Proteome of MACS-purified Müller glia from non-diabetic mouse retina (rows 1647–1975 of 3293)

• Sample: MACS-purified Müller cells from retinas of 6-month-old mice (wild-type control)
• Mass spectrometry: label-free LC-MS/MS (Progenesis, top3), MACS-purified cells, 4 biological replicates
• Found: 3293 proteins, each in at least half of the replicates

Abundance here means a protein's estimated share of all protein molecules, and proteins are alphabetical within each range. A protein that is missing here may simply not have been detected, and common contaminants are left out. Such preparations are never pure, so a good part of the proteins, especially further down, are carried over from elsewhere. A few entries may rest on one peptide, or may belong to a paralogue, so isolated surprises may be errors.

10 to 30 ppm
gene,description,organism
2010107G23RIK,,
2310035C23RIK,,
9030624J02RIK,,
ABCA1,,
ABCB1A,,
ACSS2,,
ACY1,,
ADD2,,
AGO1,,
AGPAT1,Agpat1,
AK1,,
AK4,,
AKAP11,,
ALDH4A1,,
ANXA11,,
AP3S1,,
ARF2,,
ARXES2,Arxes2,
AS3MT,,
ASAP2,,
ATG7,,
ATHL1,,
ATP11C,,
ATP8A1,,
ATP8A2,,
ATPAF1,Atpaf1,
AVL9,,
BAG6,,
BAX,,
BBS4,,
BBS9,,
BC048679,Epididymal protein,Mus musculus
BCAP29,,
BCL2L1,,
BCL2L13,,
BVES,,
CACNG3,Cacng3,
CAD,,
CARS,,
CAT,,
CCAR2,,
Ccdc127,CC127 protein,Chionis minor
CD151,,
CFAP20,,
CHDH,,
CHST12,,
CLDN22,,
CMTM5,,
CNGB1,,
CNTNAP1,Cntnap1,
COPG1,,
CORO1B,,
COX15,,
CPLX2,,
CPNE6,,
CRAT,,
CRYL1,,
CUL4B,,
CXADR,Cxadr,
CYB5D2,,
DDRGK1,Ddrgk1,
DHCR7,,
DLG1,,
DLG2,,
DMD,,
DPM3,,
DPP8,,
DRG2,,
DUSP3,,
EBPL,,
EIF1A,,
EIF2S1,,
EIF2S2,,
EIF3H,,
EIF3I,,
EIF3M,,
EIF4G1,,
EIF4G2,,
EIF5,,
EIF5A,,
EIF6,,
EMC2,,
EPHA4,,
ERGIC3,Ergic3,
ERI3,,
EXOC4,,
EXTL2,,
EZR,,
FAIM,,
FAM210A,Family with sequence similarity 210 member A,Pelodiscus sinensis
FEN1,,
FLOT1,,
FLOT2,,
FNTA,,
FOLR1,,
FRMD5,,
FTH1,,
GABBR2,Gabbr2,
GABRA2,Gabra2,
GALK1,,
GANC,,
GAP43,,
GART,,
GCDH,,
GFM1,,
GGT1,,
GLRX3,,
GNA14,,
GNG12,,
GPAA1,,
GRIA2,,
GRIA3,,
GRM7,,
GSTT2,,
HEPACAM,Hepacam,
HEXB,,
HINT1,,
HIP1R,,
HMOX2,,
HPCA,,
HSDL2,,
HSPB11,,
ICMT,,
IGFN1,,
IKBKAP,Ikbkap,
IMPACT,Impact,
INF2,,
IQSEC3,Iqsec3,
ITGA1,,
ITGB5,,
JAGN1,,
KCNB1,,
KHDRBS1,Khdrbs1,
KLRA2,,
KMT2D,,
KPNA1,,
LAMB2,,
LARS,,
LEPROTL1,Leprotl1,
LMF2,,
LRBA,,
LSS,,
LYPLA2,Lypla2,
MAL2,,
MAN2C1,,
MEMO1,,
MFAP3,,
MFGE8,,
MLYCD,Mlycd,
MOB1B,,
MOB4,,
MOGS,,
MPI,,
MPP4,,
MRPS15,,
MSI1,,
MTOR,,
MVK,,
MYADM,Myadm,
NAGK,,
NAPRT,Naprt,
NCALD,Ncald,
NCDN,,
NDUFA7,Ndufa7,
NDUFS4,Ndufs4,
NDUFV2,Ndufv2,
NF1,,
NLRP4A,,
NPC1,,
NTM,,
NUDCD1,Nudcd1,
NUDT4,,
NUP93,,
OLFR703,,
ORMDL2,Ormdl2,
PACSIN1,Pacsin1,
PAIP1,,
PBXIP1,Pbxip1,
PCBP3,,
PCK2,,
PCYOX1L,Pcyox1l,
PDCD6,,
PDE1B,,
PDE6D,,
PDE6G,,
PEA15A,,
PGLS,,
PGP,,
PHGDH,Phgdh,
PIGT,,
PIP4K2B,,
PIR,,
PITPNM1,Pitpnm1,
PLAA,,
PLCB4,,
PLGRKT,Plgrkt,
PLP2,,
PLXNB1,Plxnb1,
PMPCA,Pmpca,
PMPCB,Pmpcb,
PNPLA8,Pnpla8,
POFUT1,Pofut1,
PON1,,
PPP1CA,,
PPP3CB,,
PRKCSH,Prkcsh,
PRMT1,,
PSMC2,,
PSMC6,,
PTDSS2,Ptdss2,
PTP4A1,,
PTRH2,,
PUF60,,
PVRL1,,
RAB19,,
RAB27B,,
RAB3B,,
RAN,,
RARS2,,
RCC2,,
RER1,,
RFTN2,,
RHOG,,
RMND1,,
RNF13,,
RNMT,,
ROCK2,,
RP2H,,
RPL12,,
RPL13,,
RPL17,,
RPL23,,
RPL26,,
RPL27A,,
RPL32,,
RPL34,,
RPL35,,
RPL38,,
RPS10,,
RPS20,,
RPS7,,
RRAGC,Rragc,
RRAS,,
RRAS2,,
RTCA,,
RTN2,,
RUFY1,,
RWDD1,,
RYR2,,
S100B,,
SAE1,,
SAMHD1,Samhd1,
SCN2B,,
SCO1,,
SCRN3,,
SDSL,,
SERINC1,Serinc1,
SERP1,,
SERPINB9,Serpinb9,
SERPINH1,Serpinh1,
SET,,
SF3B1,,
SH2D7,,
SLC16A3,,
SLC25A23,,
SLC25A32,,
SLC25A33,,
SLC37A4,,
SLC4A8,,
SLC5A6,,
SLC9A1,,
SNRNP70,Snrnp70,
SRCIN1,Srcin1,
SRGAP3,Srgap3,
STRAP,Strap,
STRN3,,
STX8,,
SUCLG2,Suclg2,
SUPT16,,
SURF1,,
SVOP,,
TACO1,,
TFG,,
TGM2,,
THNSL1,Thnsl1,
THSD4,,
THUMPD1,Thumpd1,
TIMM50,,
TJP1,,
TLR7,,
TMED9,,
Tmem144,TM144 protein,Cepphus grylle
TMEM14C,,
TMEM160,Transmembrane protein 160,Aotus nancymaae
Tmem167,Protein kish,Mus musculus
TMEM19,,
Tmem205,TM205 protein,Halcyon senegalensis
TMEM50B,,
TMEM63B,,
TMEM9,,
TMUB1,,
TOP2B,,
TOR1AIP2,,
TPT1,,
TRAPPC12,Trappc12,
TRAPPC13,Trappc13,
TRAPPC3,Trappc3,
TRAPPC5,Trappc5,
TSFM,,
TSG101,,
TSNAX,Tsnax,
TSPO,,
TSTA3,,
TUSC3,,
TXN2,,
TYW5,,
UBE4B,,
UBR4,,
UNC13B,,
UQCR11,,
VAMP4,,
VAMP5,,
VAPB,,
VMP1,,
VPS45,,
VSNL1,,
WBP2,,
WDR48,,
YARS2,,